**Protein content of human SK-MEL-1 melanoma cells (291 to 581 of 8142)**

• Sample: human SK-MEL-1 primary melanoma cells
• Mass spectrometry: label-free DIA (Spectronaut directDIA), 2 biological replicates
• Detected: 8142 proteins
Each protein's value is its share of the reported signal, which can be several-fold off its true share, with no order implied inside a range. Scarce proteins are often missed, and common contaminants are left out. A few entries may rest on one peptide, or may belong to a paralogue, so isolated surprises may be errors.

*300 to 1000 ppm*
Alanine--tRNA ligase, cytoplasmic (AARS1); Acetyl-CoA acetyltransferase, mitochondrial (ACAT1); Acetyl-CoA acetyltransferase, cytosolic (ACAT2); Long-chain-fatty-acid--CoA ligase 1 (ACSL1); Actin-related protein 3 (ACTR3); Neuroblast differentiation-associated protein AHNAK (AHNAK); Apoptosis-inducing factor 1, mitochondrial (AIFM1); Adenylate kinase 2, mitochondrial (AK2); Aldehyde dehydrogenase, mitochondrial (ALDH2); Alpha-aminoadipic semialdehyde dehydrogenase (ALDH7A1); Ankyrin repeat domain-containing protein 36A (ANKRD36/ANKRD36C/ANKRD36B); Anthrax toxin receptor 2 (ANTXR2); Annexin A11 (ANXA11); Annexin A4 (ANXA4).
AP-2 complex subunit beta (AP2B1); DNA repair nuclease/redox regulator APEX1 (APEX1); ADP-ribosylation factor 4 (ARF4); Actin-related protein 2/3 complex subunit 3 (ARPC3); Actin-related protein 2/3 complex subunit 4 (ARPC4); Actin-related protein 2/3 complex subunit 5 (ARPC5); Set1/Ash2 histone methyltransferase complex subunit ASH2 (ASH2L); ATP synthase F(1) complex subunit delta, mitochondrial (ATP5F1D); ATP synthase F(0) complex subunit e, mitochondrial (ATP5ME); ATP synthase F(0) complex subunit k, mitochondrial (ATP5MK); ATP synthase peripheral stalk subunit b, mitochondrial (ATP5PB); ATP synthase peripheral stalk subunit d, mitochondrial (ATP5PD); ATP synthase peripheral stalk subunit OSCP, mitochondrial (ATP5PO); V-type proton ATPase 116 kDa subunit a 1 (ATP6V0A1).
V-type proton ATPase subunit d 1 (ATP6V0D1); V-type proton ATPase subunit B, brain isoform (ATP6V1B2); Barrier-to-autointegration factor (BANF1); BolA-like protein 2 (BOLA2); Uncharacterized protein C10orf67, mitochondrial (C10orf67); Uncharacterized protein C1orf167 (C1orf167); Adenylyl cyclase-associated protein 1 (CAP1); F-actin-capping protein subunit alpha-1 (CAPZA1); F-actin-capping protein subunit alpha-2 (CAPZA2); F-actin-capping protein subunit beta (CAPZB); Calpastatin (CAST); Carbonyl reductase [NADPH] 1 (CBR1); CD63 antigen (CD63); Cyclin-dependent kinase 4 (CDK4).
Clathrin light chain A (CLTA); CCHC-type zinc finger nucleic acid binding protein (CNBP); Cytosolic non-specific dipeptidase (CNDP2); Coatomer subunit gamma-2 (COPG2); Coronin-1B (CORO1B); Coactosin-like protein (COTL1); Cytochrome c oxidase subunit 4 isoform 1, mitochondrial (COX4I1); Cytochrome c oxidase subunit 5B, mitochondrial (COX5B); Cytochrome c oxidase subunit 6B1 (COX6B1); Oxygen-dependent coproporphyrinogen-III oxidase, mitochondrial (CPOX); Exportin-2 (CSE1L); C-terminal-binding protein 1 (CTBP1); Src substrate cortactin (CTTN); Protein CutA (CUTA).
Cytochrome b5 type B (CYB5B); NADH-cytochrome b5 reductase 3 (CYB5R3); Dynactin subunit 2 (DCTN2); DNA damage-binding protein 1 (DDB1); Dolichyl-diphosphooligosaccharide--protein glycosyltransferase 48 kDa subunit (DDOST); D-dopachrome decarboxylase (DDT); ATP-dependent RNA helicase DDX3Y (DDX3Y); Probable ATP-dependent RNA helicase DDX5 (DDX5); 2,4-dienoyl-CoA reductase [(3E)-enoyl-CoA-producing], mitochondrial (DECR1); ATP-dependent RNA helicase DHX15 (DHX15); Dihydrolipoyllysine-residue acetyltransferase component of pyruvate dehydrogenase complex, mitochondrial (DLAT); Thymidylate kinase (DTYMK); Elongation factor 1-beta (EEF1B2); Elongation factor 1-delta (EEF1D).
Eukaryotic translation initiation factor 2 subunit 2 (EIF2S2); Eukaryotic translation initiation factor 2 subunit 3 (EIF2S3); Eukaryotic translation initiation factor 3 subunit A (EIF3A); Eukaryotic translation initiation factor 3 subunit C (EIF3C); Eukaryotic translation initiation factor 4B (EIF4B); Eukaryotic translation initiation factor 6 (EIF6); Endosome/lysosome-associated apoptosis and autophagy regulator 1 (ELAPOR1); ELAV-like protein 1 (ELAVL1); Elongin-B (ELOB); Enolase-phosphatase E1 (ENOPH1); Ephrin type-B receptor 4 (EPHB4); S-formylglutathione hydrolase (ESD); Eukaryotic peptide chain release factor subunit 1 (ETF1); Electron transfer flavoprotein subunit alpha, mitochondrial (ETFA).
Electron transfer flavoprotein subunit beta (ETFB); RNA-binding protein EWS (EWSR1); Fatty acid-binding protein 5 (FABP5); Fumarylacetoacetase (FAH); Phenylalanine--tRNA ligase alpha subunit (FARSA); Ubiquitin-like FUBI-ribosomal protein eS30 fusion protein (FAU); NADPH:adrenodoxin oxidoreductase, mitochondrial (FDXR); Fumarate hydratase, mitochondrial (FH); Ras GTPase-activating protein-binding protein 1 (G3BP1); Glucose-6-phosphate 1-dehydrogenase (G6PD); UDP-glucose 4-epimerase (GALE); Rab GDP dissociation inhibitor alpha (GDI1); ATPase GET3 (GET3); Elongation factor G, mitochondrial (GFM1).
Lactoylglutathione lyase (GLO1); GMP synthase [glutamine-hydrolyzing] (GMPS); Glycerol-3-phosphate dehydrogenase, mitochondrial (GPD2); Transmembrane glycoprotein NMB (GPNMB); Glutathione reductase, mitochondrial (GSR); Glutathione synthetase (GSS); Histone H1.4 (H1-4); Histone H2A type 2-B (H2AC21); Histone H2A.Z (H2AZ1/H2AZ2); Histone H2B type 3-B (H2BC26); Vigilin (HDLBP); Hexokinase-1 (HK1); High mobility group protein B1 (HMGB1); Heterogeneous nuclear ribonucleoprotein F (HNRNPF).
Heterogeneous nuclear ribonucleoprotein L (HNRNPL); Heterogeneous nuclear ribonucleoprotein R (HNRNPR); Heterogeneous nuclear ribonucleoprotein U-like protein 2 (HNRNPUL2); Hippocalcin-like protein 1 (HPCAL1); 3-hydroxyacyl-CoA dehydrogenase type-2 (HSD17B10); Heat shock protein 105 kDa (HSPH1); Hypoxia up-regulated protein 1 (HYOU1); Isoleucine--tRNA ligase, mitochondrial (IARS2); Isocitrate dehydrogenase [NADP] cytoplasmic (IDH1); Isocitrate dehydrogenase [NAD] subunit alpha, mitochondrial (IDH3A); Insulin-like growth factor 2 mRNA-binding protein 2 (IGF2BP2); MICOS complex subunit MIC60 (IMMT); Importin-7 (IPO7); Ras GTPase-activating-like protein IQGAP1 (IQGAP1).
Inactive histone-lysine N-methyltransferase 2E (KMT2E); Lysosome-associated membrane glycoprotein 1 (LAMP1); Mitochondrial proton/calcium exchanger protein (LETM1); Lamin-B1 (LMNB1); Lamin-B2 (LMNB2); Leucine-rich PPR motif-containing protein, mitochondrial (LRPPRC); Leucine-rich repeat-containing protein 59 (LRRC59); Mitogen-activated protein kinase 1 (MAPK1); Methionine--tRNA ligase, cytoplasmic (MARS1); DNA replication licensing factor MCM2 (MCM2); DNA replication licensing factor MCM4 (MCM4); DNA replication licensing factor MCM6 (MCM6); DNA replication licensing factor MCM7 (MCM7); Glutathione S-transferase 3, mitochondrial (MGST3).
Large ribosomal subunit protein bL12m (MRPL12); Cytochrome c oxidase subunit 2 (MT-CO2); Mitochondrial carrier homolog 2 (MTCH2); C-1-tetrahydrofolate synthase, cytoplasmic (MTHFD1); Bifunctional methylenetetrahydrofolate dehydrogenase/cyclohydrolase, mitochondrial (MTHFD2); Major vault protein (MVP); Myosin-10 (MYH10); Myosin-9 (MYH9); Myosin regulatory light chain 12B (MYL12B/MYL12A); Myosin light polypeptide 6 (MYL6); Myosin light chain 6B (MYL6B); Unconventional myosin-Va (MYO5A); Nicotinamide phosphoribosyltransferase (NAMPT); Asparagine--tRNA ligase, cytoplasmic (NARS1).
NAD(P)H-hydrate epimerase (NAXE); Cytochrome c oxidase subunit NDUFA4 (NDUFA4); NADH dehydrogenase [ubiquinone] 1 alpha subcomplex subunit 9, mitochondrial (NDUFA9); NADH dehydrogenase [ubiquinone] iron-sulfur protein 3, mitochondrial (NDUFS3); NAD(P) transhydrogenase, mitochondrial (NNT); Puromycin-sensitive aminopeptidase (NPEPPS); Vesicle-fusing ATPase (NSF); Ornithine aminotransferase, mitochondrial (OAT); OCIA domain-containing protein 1 (OCIAD1); Obg-like ATPase 1 (OLA1); Ubiquitin thioesterase OTUB1 (OTUB1); Proliferation-associated protein 2G4 (PA2G4); Platelet-activating factor acetylhydrolase IB subunit alpha2 (PAFAH1B2); Platelet-activating factor acetylhydrolase IB subunit alpha1 (PAFAH1B3).
Bifunctional phosphoribosylaminoimidazole carboxylase/phosphoribosylaminoimidazole succinocarboxamide synthetase (PAICS); Poly [ADP-ribose] polymerase 1 (PARP1); Proliferating cell nuclear antigen (PCNA); Pyruvate dehydrogenase E1 component subunit beta, mitochondrial (PDHB); ATP-dependent 6-phosphofructokinase, liver type (PFKL); ATP-dependent 6-phosphofructokinase, muscle type (PFKM); ATP-dependent 6-phosphofructokinase, platelet type (PFKP); Profilin-2 (PFN2); 6-phosphogluconolactonase (PGLS); Phosphatidylinositol 5-phosphate 4-kinase type-2 gamma (PIP4K2C); Perilipin-3 (PLIN3); Serine/threonine-protein phosphatase PP1-alpha catalytic subunit (PPP1CA); Serine/threonine-protein phosphatase 2A catalytic subunit beta isoform (PPP2CB); Serine/threonine-protein phosphatase 2A 65 kDa regulatory subunit A alpha isoform (PPP2R1A).
Glucosidase 2 subunit beta (PRKCSH); DNA-dependent protein kinase catalytic subunit (PRKDC); Peroxiredoxin-like 2A (PRXL2A); Proteasome subunit alpha type-2 (PSMA2); Proteasome subunit alpha type-3 (PSMA3); Proteasome subunit alpha type-4 (PSMA4); Proteasome subunit alpha type-6 (PSMA6); Proteasome subunit beta type-1 (PSMB1); Proteasome subunit beta type-2 (PSMB2); Proteasome subunit beta type-3 (PSMB3); Proteasome subunit beta type-4 (PSMB4); Proteasome subunit beta type-6 (PSMB6); Proteasome subunit beta type-7 (PSMB7); 26S proteasome regulatory subunit 6B (PSMC4).
26S proteasome regulatory subunit 10B (PSMC6); 26S proteasome non-ATPase regulatory subunit 11 (PSMD11); 26S proteasome non-ATPase regulatory subunit 12 (PSMD12); 26S proteasome non-ATPase regulatory subunit 14 (PSMD14); 26S proteasome non-ATPase regulatory subunit 7 (PSMD7); Paraspeckle component 1 (PSPC1); Poly(U)-binding-splicing factor PUF60 (PUF60); Ras-related protein Rab-2A (RAB2A); Histone-binding protein RBBP4 (RBBP4); RNA-binding protein 12 (RBM12); Reticulocalbin-2 (RCN2); mRNA cap guanine-N(7) methyltransferase (RNMT); Large ribosomal subunit protein uL16 (RPL10); Large ribosomal subunit protein uL1 (RPL10A).
Large ribosomal subunit protein uL11 (RPL12); Large ribosomal subunit protein eL14 (RPL14); Large ribosomal subunit protein uL22 (RPL17); Large ribosomal subunit protein eL20 (RPL18A); Large ribosomal subunit protein uL14 (RPL23); Large ribosomal subunit protein eL28 (RPL28); Large ribosomal subunit protein eL29 (RPL29); Large ribosomal subunit protein eL32 (RPL32); Large ribosomal subunit protein eL34 (RPL34); Large ribosomal subunit protein eL33 (RPL35A); Large ribosomal subunit protein eL38 (RPL38); Large ribosomal subunit protein uL18 (RPL5); Large ribosomal subunit protein uL6 (RPL9); Dolichyl-diphosphooligosaccharide--protein glycosyltransferase subunit 1 (RPN1).
Small ribosomal subunit protein uS17 (RPS11); Small ribosomal subunit protein uS11 (RPS14); Small ribosomal subunit protein uS8 (RPS15A); Small ribosomal subunit protein uS9 (RPS16); Small ribosomal subunit protein eS17 (RPS17); Small ribosomal subunit protein eS21 (RPS21); Small ribosomal subunit protein eS26 (RPS26); Small ribosomal subunit protein eS4, X isoform (RPS4X); Small ribosomal subunit protein uS7 (RPS5); Small ribosomal subunit protein uS4 (RPS9); RuvB-like 1 (RUVBL1); Lysosome membrane protein 2 (SCARB2); Septin-7 (SEPTIN7); Septin-9 (SEPTIN9).
SERPINE1 mRNA-binding protein 1 (SERBP1); Serpin B6 (SERPINB6); Probable helicase senataxin (SETX); Splicing factor 1 (SF1); Splicing factor 3B subunit 2 (SF3B2); Sideroflexin-1 (SFXN1); Adapter SH3BGRL (SH3BGRL); SH3 domain-binding glutamic acid-rich-like protein 3 (SH3BGRL3); Homeobox protein SIX5 (SIX5); Signaling lymphocytic activation molecule (SLAMF1); Solute carrier family 25 member 3 (SLC25A3); ADP/ATP translocase 3 (SLC25A6); Alpha-synuclein (SNCA); Staphylococcal nuclease domain-containing protein 1 (SND1).
Small nuclear ribonucleoprotein-associated proteins B and B' (SNRPB); Small nuclear ribonucleoprotein Sm D3 (SNRPD3); Putative small nuclear ribonucleoprotein G-like protein 15 (SNRPGP15/SNRPG); Sorting nexin-9 (SNX9); Protein sprouty homolog 4 (SPRY4); Spectrin alpha chain, non-erythrocytic 1 (SPTAN1); Spectrin beta chain, non-erythrocytic 1 (SPTBN1); Signal recognition particle 9 kDa protein (SRP9); Serine/arginine-rich splicing factor 6 (SRSF6); Serine/arginine-rich splicing factor 7 (SRSF7); Lupus La protein (SSB); Single-stranded DNA-binding protein, mitochondrial (SSBP1); Small ubiquitin-related modifier 3 (SUMO3); Heterogeneous nuclear ribonucleoprotein Q (SYNCRIP).
Nesprin-1 (SYNE1); Transaldolase (TALDO1); Threonine--tRNA ligase 1, cytoplasmic (TARS1); T-complex protein 1 subunit alpha (TCP1); Mitochondrial import inner membrane translocase subunit Tim13 (TIMM13); Transmembrane protein 163 (TMEM163); Mitochondrial import receptor subunit TOM22 homolog (TOMM22); Tumor protein D52 (TPD52); Translationally-controlled tumor protein (TPT1); Transformer-2 protein homolog beta (TRA2B); Heat shock protein 75 kDa, mitochondrial (TRAP1); Translin (TSN); Tubulin beta-6 chain (TUBB6); Thioredoxin domain-containing protein 17 (TXNDC17).
SUMO-activating enzyme subunit 2 (UBA2); SUMO-conjugating enzyme UBC9 (UBE2I); NEDD8-conjugating enzyme Ubc12 (UBE2M); Ubiquitin-conjugating enzyme E2 N (UBE2N); Cytochrome b-c1 complex subunit 1, mitochondrial (UQCRC1); Cytochrome b-c1 complex subunit 2, mitochondrial (UQCRC2); Cytochrome b-c1 complex subunit Rieske, mitochondrial (UQCRFS1); Ubiquitin carboxyl-terminal hydrolase 14 (USP14); Ubiquitin carboxyl-terminal hydrolase 5 (USP5); Non-selective voltage-gated ion channel VDAC3 (VDAC3); 14-3-3 protein eta (YWHAH).